## Serum polar metabolites in fed mice with induced LIF expression versus fed controls (HILIC positive mode)

Fed TgLC mice expressing leukemia inhibitory factor (LIF) after tamoxifen injection were compared with fed tamoxifen-treated TgL controls. LIF is an IL-6-family cytokine that activates STAT3 and has been implicated in cancer cachexia. Serum polar metabolites were measured in positive ionization mode.

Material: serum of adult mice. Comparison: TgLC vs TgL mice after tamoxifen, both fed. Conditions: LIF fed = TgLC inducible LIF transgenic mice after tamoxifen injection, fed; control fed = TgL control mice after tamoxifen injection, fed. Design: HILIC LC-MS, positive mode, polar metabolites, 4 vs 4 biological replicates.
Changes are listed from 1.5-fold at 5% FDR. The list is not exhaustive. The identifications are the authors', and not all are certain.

Of 75 compounds tested, 6 were higher and 5 lower in “LIF fed” than in “control fed”.

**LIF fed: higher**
3-Hydroxyanthranilic acid: 9.2×, 4/4 agree, q=0.009; 1-Methylimidazole acetic acid: 3.4×, 4/4 agree, q=0.02; Cytidine: 2.7×, 4/4 agree, q=0.008; Pantothenic acid: 2.6×, 4/4 agree, q=0.04; Taurine: 2.5×, 4/4 agree, q=0.02; Dimethylarginine: 1.5×, 4/4 agree, q=0.03.

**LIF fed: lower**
Methionine sulfoxide: 2.8×, 4/4 agree, q=0.03; Tyrosine: 1.9×, 4/4 agree, q=0.02; Betaine: 1.9×, 4/4 agree, q=0.04; Asparagine: 1.7×, 4/4 agree, q=0.03; Proline: 1.7×, 4/4 agree, q=0.02.

The kynurenine-pathway metabolite 3-hydroxyanthranilic acid rises most, alongside taurine, cytidine and pantothenic acid, while betaine, tyrosine and methionine sulfoxide fall. Several of these shifts also appear in fasted control mice, so part of the difference may reflect a fasting-like state in LIF-expressing animals.